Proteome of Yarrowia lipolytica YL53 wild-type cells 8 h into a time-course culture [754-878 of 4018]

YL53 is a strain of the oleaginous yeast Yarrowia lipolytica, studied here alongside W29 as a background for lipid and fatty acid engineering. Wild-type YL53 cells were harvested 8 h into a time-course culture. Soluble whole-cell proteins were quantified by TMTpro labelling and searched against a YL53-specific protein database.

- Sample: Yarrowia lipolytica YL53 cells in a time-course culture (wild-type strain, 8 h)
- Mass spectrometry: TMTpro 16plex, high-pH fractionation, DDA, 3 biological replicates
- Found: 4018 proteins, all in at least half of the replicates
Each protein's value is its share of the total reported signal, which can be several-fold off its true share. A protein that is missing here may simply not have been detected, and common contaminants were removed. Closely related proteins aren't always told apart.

rank,id,name,amount (%)
754,YALI_CBS10739_C008240.1,Note:Similar to PRE6 Proteasome subunit alpha type-4 (Saccharomyces cerevisiae (strain ATCC 204508 / S288c)),0.037
755,YALI_CBS10739_E012290.1,Note:Similar to HEM13 Oxygen-dependent coproporphyrinogen-III oxidase (Saccharomyces cerevisiae (strain ATCC 204508 / S288c)),0.037
756,YALI_CBS10739_A003340.1,Note:Similar to YTA12 Mitochondrial inner membrane m-AAA protease component YTA12 (Saccharomyces cerevisiae (strain ATCC 204508 / S288c)),0.036
757,YALI_CBS10739_A004050.1,Note:Similar to CBC1 Nuclear cap-binding protein complex subunit 1 (Eremothecium gossypii (strain ATCC 10895 / CBS 109.51 / FGSC 9923 / NRRL Y-1056)),0.036
758,YALI_CBS10739_B000530.1,Note:Similar to YME1 Mitochondrial inner membrane i-AAA protease supercomplex subunit YME1 (Saccharomyces cerevisiae (strain ATCC 204508 / S288c)),0.036
759,YALI_CBS10739_F003630.1,Note:Similar to RPL29 Large ribosomal subunit protein eL29 (Candida albicans (strain SC5314 / ATCC MYA-2876)),0.036
760,YALI_CBS10739_B000340.1,Note:Protein of unknown function,0.036
761,YALI_CBS10739_E013720.1,Note:Similar to NUG1 Nuclear GTP-binding protein NUG1 (Saccharomyces cerevisiae (strain ATCC 204508 / S288c)),0.036
762,YALI_CBS10739_B005470.1,Note:Similar to RVB1 RuvB-like helicase 1 (Yarrowia lipolytica (strain CLIB 122 / E 150)),0.036
763,YALI_CBS10739_F000930.1,Note:Similar to arf1 ADP-ribosylation factor 1 (Schizosaccharomyces pombe (strain 972 / ATCC 24843)),0.036
764,YALI_CBS10739_F005710.1,Note:Similar to NSR1 Nuclear localization sequence-binding protein (Saccharomyces cerevisiae (strain ATCC 204508 / S288c)),0.036
765,YALI_CBS10739_C008250.1,Note:Similar to BGL1 Beta-glucosidase 1 (Saccharomycopsis fibuligera),0.036
766,YALI_CBS10739_C006460.1,Note:Similar to Ppp1r3c Protein phosphatase 1 regulatory subunit 3C (Mus musculus),0.036
767,YALI_CBS10739_D001060.1,,0.036
768,YALI_CBS10739_D000050.1,Note:Protein of unknown function,0.036
769,YALI_CBS10739_B000670.1,Note:Protein of unknown function,0.036
770,YALI_CBS10739_D003160.1,Note:Similar to kapC Putative transcription factor kapC (Aspergillus niger (strain ATCC MYA-4892 / CBS 513.88 / FGSC A1513)),0.036
771,YALI_CBS10739_E004530.1,Note:Similar to arcE Actin-related protein 2/3 complex subunit 5 (Dictyostelium discoideum),0.036
772,YALI_CBS10739_B002340.1,Note:Similar to SPAC977.14c Putative aryl-alcohol dehydrogenase C977.14c (Schizosaccharomyces pombe (strain 972 / ATCC 24843)),0.036
773,YALI_CBS10739_D011330.1,"Note:Similar to KTR1 Alpha-1,2 mannosyltransferase KTR1 (Saccharomyces cerevisiae (strain ATCC 204508 / S288c))",0.036
774,YALI_CBS10739_B005630.1,Note:Similar to NUP60 Nucleoporin NUP60 (Saccharomyces cerevisiae (strain ATCC 204508 / S288c)),0.036
775,YALI_CBS10739_E015190.1,Note:Similar to RPS22A Small ribosomal subunit protein uS8A (Saccharomyces cerevisiae (strain ATCC 204508 / S288c)),0.036
776,YALI_CBS10739_E014710.1,Note:Protein of unknown function,0.035
777,YALI_CBS10739_E014800.1,Note:Similar to rcf2 Respiratory supercomplex factor 2 homolog C1565.01 (Schizosaccharomyces pombe (strain 972 / ATCC 24843)),0.035
778,YALI_CBS10739_E005970.1,Note:Protein of unknown function,0.035
779,YALI_CBS10739_F001390.1,"Note:Similar to COX13 Cytochrome c oxidase subunit 13, mitochondrial (Saccharomyces cerevisiae (strain ATCC 204508 / S288c))",0.035
780,YALI_CBS10739_F009590.1,Note:Similar to ycjY Uncharacterized protein YcjY (Escherichia coli (strain K12)),0.035
781,YALI_CBS10739_E017020.1,Note:Similar to VPS1 Vacuolar protein sorting-associated protein 1 (Saccharomyces cerevisiae (strain ATCC 204508 / S288c)),0.035
782,YALI_CBS10739_A001260.1,"Note:Similar to GAS3 Probable 1,3-beta-glucanosyltransferase GAS3 (Saccharomyces cerevisiae (strain ATCC 204508 / S288c))",0.035
783,YALI_CBS10739_E011950.1,Note:Similar to SEC18 Vesicular-fusion protein SEC18 (Saccharomyces cerevisiae (strain ATCC 204508 / S288c)),0.035
784,PAY32,Note:Similar to PAY32 Peroxisomal targeting signal receptor (Yarrowia lipolytica (strain CLIB 122 / E 150)),0.035
785,YALI_CBS10739_D002880.1,Note:Similar to VPS21 Vacuolar protein sorting-associated protein 21 (Saccharomyces cerevisiae (strain ATCC 204508 / S288c)),0.035
786,YALI_CBS10739_A002460.1,Note:Similar to bimG Serine/threonine-protein phosphatase PP1 (Emericella nidulans (strain FGSC A4 / ATCC 38163 / CBS 112.46 / NRRL 194 / M139)),0.035
787,YALI_CBS10739_C006270.1,Note:Similar to SPBC16G5.07c Uncharacterized protein C16G5.07c (Schizosaccharomyces pombe (strain 972 / ATCC 24843)),0.035
788,YALI_CBS10739_B002440.1,Note:Similar to CYC3 Holocytochrome-c synthase (Candida albicans (strain WO-1)),0.035
789,YALI_CBS10739_D000030.1,Note:Similar to SCP2 Sterol carrier protein 2 (Fragment) (Gallus gallus),0.035
790,YALI_CBS10739_D003260.1,Note:Similar to SPAC922.07c Putative aldehyde dehydrogenase-like protein C922.07c (Schizosaccharomyces pombe (strain 972 / ATCC 24843)),0.035
791,YALI_CBS10739_D003450.1,Note:Similar to RSM24 Small ribosomal subunit protein mS35 (Saccharomyces cerevisiae (strain ATCC 204508 / S288c)),0.035
792,YALI_CBS10739_F002540.1,"Note:Similar to LAP3 Cysteine proteinase 1, mitochondrial (Saccharomyces cerevisiae (strain JAY291))",0.035
793,YALI_CBS10739_D006050.1,"Note:Similar to CIMG_04084 Ornithine carbamoyltransferase, mitochondrial (Coccidioides immitis (strain RS))",0.035
794,NHP6,Note:Similar to NHP6 Non-histone chromosomal protein 6 (Yarrowia lipolytica (strain CLIB 122 / E 150)),0.035
795,YALI_CBS10739_A002560.1,Note:Similar to BNI4 Protein BNI4 (Saccharomyces cerevisiae (strain ATCC 204508 / S288c)),0.034
796,YALI_CBS10739_E017080.1,,0.034
797,YALI_CBS10739_D005970.1,Note:Similar to RAB11B Ras-related protein Rab-11B (Bos taurus),0.034
798,YALI_CBS10739_A005810.1,Note:Similar to BRO1 Vacuolar protein-sorting protein BRO1 (Yarrowia lipolytica (strain CLIB 122 / E 150)),0.034
799,YALI_CBS10739_E001270.1,Note:Similar to SPAC890.06 Probable nucleoporin C890.06 (Schizosaccharomyces pombe (strain 972 / ATCC 24843)),0.034
800,YALI_CBS10739_B005330.1,Note:Similar to MTS1 Sphingolipid C9-methyltransferase (Candida albicans (strain SC5314 / ATCC MYA-2876)),0.034
801,YALI_CBS10739_B002050.1,Note:Similar to IPP1 Inorganic pyrophosphatase (Saccharomyces cerevisiae (strain ATCC 204508 / S288c)),0.034
802,YALI_CBS10739_A003280.1,Note:Similar to plsB Glycerol-3-phosphate acyltransferase (Actinobacillus pleuropneumoniae serotype 5b (strain L20)),0.034
803,YALI_CBS10739_A006580.1,,0.034
804,YALI_CBS10739_F002810.1,Note:Similar to SER1 Phosphoserine aminotransferase (Saccharomyces cerevisiae (strain ATCC 204508 / S288c)),0.034
805,YALI_CBS10739_C005400.1,Note:Similar to LEO1 RNA polymerase-associated protein LEO1 (Saccharomyces cerevisiae (strain ATCC 204508 / S288c)),0.034
806,YALI_CBS10739_F004560.1,Note:Similar to SPBC2G5.01 UPF0674 endoplasmic reticulum membrane protein C2G5.01 (Schizosaccharomyces pombe (strain 972 / ATCC 24843)),0.034
807,YALI_CBS10739_E003130.1,Note:Similar to CSE1 Importin alpha re-exporter (Saccharomyces cerevisiae (strain ATCC 204508 / S288c)),0.034
808,YALI_CBS10739_D007360.1,Note:Similar to mug70 Meiotically up-regulated gene 70 protein (Schizosaccharomyces pombe (strain 972 / ATCC 24843)),0.034
809,SIL1,Note:Similar to SIL1 Nucleotide exchange factor SIL1 (Yarrowia lipolytica (strain CLIB 122 / E 150)),0.034
810,YALI_CBS10739_F002500.1,Note:Similar to CRP1 Cruciform DNA-recognizing protein 1 (Saccharomyces cerevisiae (strain RM11-1a)),0.034
811,YALI_CBS10739_F007520.1,Note:Similar to SNQ2 Protein SNQ2 (Saccharomyces cerevisiae (strain ATCC 204508 / S288c)),0.034
812,YALI_CBS10739_A000750.1,Note:Protein of unknown function,0.034
813,YALI_CBS10739_B005660.1,Note:Similar to RTC5 Restriction of telomere capping protein 5 (Yarrowia lipolytica (strain CLIB 122 / E 150)),0.034
814,TIM9,Note:Similar to TIM9 Mitochondrial import inner membrane translocase subunit TIM9 (Yarrowia lipolytica (strain CLIB 122 / E 150)),0.034
815,YALI_CBS10739_D007990.1,Note:Similar to CAND2 Cullin-associated NEDD8-dissociated protein 2 (Homo sapiens),0.034
816,YALI_CBS10739_E014460.1,Note:Similar to tum1 Probable 3-mercaptopyruvate sulfurtransferase (Schizosaccharomyces pombe (strain 972 / ATCC 24843)),0.034
817,CAP1,Note:Similar to CAP1 F-actin-capping protein subunit alpha (Yarrowia lipolytica (strain CLIB 122 / E 150)),0.034
818,YALI_CBS10739_D006730.1,,0.034
819,YALI_CBS10739_D001710.1,"Note:Similar to YALI0D04268g Putative cytochrome c peroxidase, mitochondrial (Yarrowia lipolytica (strain CLIB 122 / E 150))",0.034
820,YALI_CBS10739_D011180.1,Note:Similar to GGA2 ADP-ribosylation factor-binding protein GGA2 (Saccharomyces cerevisiae (strain ATCC 204508 / S288c)),0.034
821,YALI_CBS10739_E002470.1,Note:Protein of unknown function,0.034
822,YALI_CBS10739_B001910.1,"Note:Similar to ISU1 Iron sulfur cluster assembly protein 1, mitochondrial (Yarrowia lipolytica (strain CLIB 122 / E 150))",0.033
823,YALI_CBS10739_E003190.1,Note:Similar to hac1 2-hydroxyacyl-CoA lyase (Schizosaccharomyces pombe (strain 972 / ATCC 24843)),0.033
824,YALI_CBS10739_E013320.1,Note:Similar to HEM2 Delta-aminolevulinic acid dehydratase (Candida glabrata (strain ATCC 2001 / BCRC 20586 / JCM 3761 / NBRC 0622 / NRRL Y-65 / CBS 138)),0.033
825,SEC13,Note:Similar to SEC13 Protein transport protein SEC13 (Yarrowia lipolytica (strain CLIB 122 / E 150)),0.033
826,YALI_CBS10739_C004650.1,Note:Similar to LAP1 Leucine aminopeptidase 1 (Leptosphaeria maculans (strain JN3 / isolate v23.1.3 / race Av1-4-5-6-7-8)),0.033
827,YALI_CBS10739_F006710.1,Note:Similar to YALI0F16005g Eukaryotic translation initiation factor 3 subunit H (Yarrowia lipolytica (strain CLIB 122 / E 150)),0.033
828,YALI_CBS10739_F008930.1,Note:Similar to ARCN1 Coatomer subunit delta (Pongo abelii),0.033
829,YALI_CBS10739_F001730.1,Note:Similar to IDI1 Isopentenyl-diphosphate delta-isomerase IDI1 (Gibberella zeae (strain ATCC MYA-4620 / CBS 123657 / FGSC 9075 / NRRL 31084 / PH-1)),0.033
830,YALI_CBS10739_D002630.1,Note:Similar to SPAC227.10 Probable prefoldin subunit 2 (Schizosaccharomyces pombe (strain 972 / ATCC 24843)),0.033
831,YALI_CBS10739_A000990.1,Note:Similar to menG Demethylmenaquinone methyltransferase (Paenarthrobacter aurescens (strain TC1)),0.033
832,YALI_CBS10739_C007360.1,Note:Similar to MTD1 Methylenetetrahydrofolate dehydrogenase,0.033
833,YALI_CBS10739_C011460.1,Note:Protein of unknown function,0.033
834,YALI_CBS10739_E016790.1,"Note:Similar to SPAC4H3.07c Putative thiosulfate sulfurtransferase, mitochondrial (Schizosaccharomyces pombe (strain 972 / ATCC 24843))",0.033
835,YALI_CBS10739_F000250.1,Note:Protein of unknown function,0.033
836,YALI_CBS10739_E000220.1,"Note:Similar to ALD4 Potassium-activated aldehyde dehydrogenase, mitochondrial (Saccharomyces cerevisiae (strain ATCC 204508 / S288c))",0.033
837,YALI_CBS10739_C001110.1,,0.033
838,YALI_CBS10739_C005360.1,Note:Similar to PST2 Protoplast secreted protein 2 (Saccharomyces cerevisiae (strain ATCC 204508 / S288c)),0.033
839,YALI_CBS10739_E001520.1,Note:Similar to new16 Cytochrome c oxidase subunit 6B-like protein new16 (Schizosaccharomyces pombe (strain 972 / ATCC 24843)),0.033
840,YALI_CBS10739_E016470.1,Note:Similar to rpn3 Probable 26S proteasome regulatory subunit rpn3 (Schizosaccharomyces pombe (strain 972 / ATCC 24843)),0.033
841,YALI_CBS10739_E014940.1,Note:Protein of unknown function,0.033
842,YALI_CBS10739_E006430.1,Note:Similar to ssb1 Replication factor A protein 1 (Schizosaccharomyces pombe (strain 972 / ATCC 24843)),0.033
843,YALI_CBS10739_D001180.1,Note:Similar to ubp6 Ubiquitin carboxyl-terminal hydrolase 6 (Schizosaccharomyces pombe (strain 972 / ATCC 24843)),0.033
844,YALI_CBS10739_F002730.1,Note:Similar to PRE8 Proteasome subunit alpha type-2 (Saccharomyces cerevisiae (strain ATCC 204508 / S288c)),0.033
845,YALI_CBS10739_D008930.1,Note:Protein of unknown function,0.033
846,YALI_CBS10739_E005590.1,,0.033
847,YALI_CBS10739_C009780.1,Note:Similar to mrpl8 Large ribosomal subunit protein bL17m (Schizosaccharomyces pombe (strain 972 / ATCC 24843)),0.033
848,YALI_CBS10739_F004680.1,Note:Protein of unknown function,0.033
849,YALI_CBS10739_E015880.1,Note:Similar to PEP4 Saccharopepsin (Saccharomyces cerevisiae (strain ATCC 204508 / S288c)),0.033
850,YALI_CBS10739_E009330.1,Note:Similar to OSH3 Oxysterol-binding protein homolog 3 (Saccharomyces cerevisiae (strain ATCC 204508 / S288c)),0.033
851,YALI_CBS10739_C002470.1,Note:Similar to TMA10 Translation machinery-associated protein 10 (Saccharomyces cerevisiae (strain ATCC 204508 / S288c)),0.033
852,YALI_CBS10739_B002520.1,Note:Similar to DCP2 mRNA-decapping enzyme subunit 2 (Eremothecium gossypii (strain ATCC 10895 / CBS 109.51 / FGSC 9923 / NRRL Y-1056)),0.033
853,YALI_CBS10739_B003970.1,Note:Protein of unknown function,0.032
854,nucm,,0.032
855,YALI_CBS10739_E002350.1,Note:Similar to VPS10 Vacuolar protein sorting/targeting protein 10 (Paracoccidioides brasiliensis (strain Pb03)),0.032
856,YALI_CBS10739_F004390.1,Note:Protein of unknown function,0.032
857,YALI_CBS10739_F008330.1,Note:Protein of unknown function,0.032
858,YALI_CBS10739_D000790.1,Note:Similar to YIR035C Uncharacterized oxidoreductase YIR035C (Saccharomyces cerevisiae (strain ATCC 204508 / S288c)),0.032
859,YALI_CBS10739_E014680.1,Note:Similar to MTC1 Maintenance of telomere capping protein 1 (Saccharomyces cerevisiae (strain ATCC 204508 / S288c)),0.032
860,YALI_CBS10739_F005440.1,Note:Protein of unknown function,0.032
861,YALI_CBS10739_A005050.1,Note:Similar to vps5 Vacuolar protein sorting-associated protein vps5 (Schizosaccharomyces pombe (strain 972 / ATCC 24843)),0.032
862,YALI_CBS10739_F006860.1,Note:Similar to DNM1 Dynamin-related protein DNM1 (Saccharomyces cerevisiae (strain ATCC 204508 / S288c)),0.032
863,YALI_CBS10739_F006650.1,"Note:Similar to mdm28 LETM1 domain-containing protein mdm28, mitochondrial (Schizosaccharomyces pombe (strain 972 / ATCC 24843))",0.032
864,YALI_CBS10739_C011670.1,Note:Similar to RPN7 26S proteasome regulatory subunit RPN7 (Saccharomyces cerevisiae (strain ATCC 204508 / S288c)),0.032
865,YALI_CBS10739_D005420.1,Note:Similar to PLP2 Phosducin-like protein 2 (Saccharomyces cerevisiae (strain ATCC 204508 / S288c)),0.032
866,YALI_CBS10739_C006700.1,Note:Similar to NAM9 Small ribosomal subunit protein uS4m (Saccharomyces cerevisiae (strain ATCC 204508 / S288c)),0.032
867,YALI_CBS10739_B005510.1,Note:Similar to LSG1 Large subunit GTPase 1 (Saccharomyces cerevisiae (strain ATCC 204508 / S288c)),0.032
868,YALI_CBS10739_B002880.1,Note:Similar to YJU3 Monoglyceride lipase (Saccharomyces cerevisiae (strain ATCC 204508 / S288c)),0.032
869,YALI_CBS10739_D011100.1,Note:Similar to ned1 Nuclear elongation and deformation protein 1 (Schizosaccharomyces pombe (strain 972 / ATCC 24843)),0.032
870,YALI_CBS10739_E004550.1,Note:Similar to YRB2 Ran-specific GTPase-activating protein 2 (Saccharomyces cerevisiae (strain ATCC 204508 / S288c)),0.032
871,YALI_CBS10739_C009910.1,Note:Similar to TAF14 Transcription initiation factor TFIID subunit 14 (Saccharomyces cerevisiae (strain ATCC 204508 / S288c)),0.032
872,YALI_CBS10739_D004640.1,Note:Protein of unknown function,0.032
873,YALI_CBS10739_B001050.1,Note:Similar to NSP1 Nucleoporin NSP1 (Chaetomium thermophilum (strain DSM 1495 / CBS 144.50 / IMI 039719)),0.032
874,YALI_CBS10739_E015490.1,Note:Similar to YSA1 ADP-ribose pyrophosphatase (Saccharomyces cerevisiae (strain ATCC 204508 / S288c)),0.032
875,YALI_CBS10739_D002830.1,Note:Similar to TMA46 Translation machinery-associated protein 46 (Saccharomyces cerevisiae (strain ATCC 204508 / S288c)),0.032
876,YALI_CBS10739_D007710.1,"Note:Similar to URA9 Dihydroorotate dehydrogenase (quinone), mitochondrial (Candida albicans (strain SC5314 / ATCC MYA-2876))",0.032
877,YALI_CBS10739_F008390.1,Note:Protein of unknown function,0.032
878,YALI_CBS10739_E010260.1,Note:Similar to NRD1 Protein NRD1 (Saccharomyces cerevisiae (strain ATCC 204508 / S288c)),0.032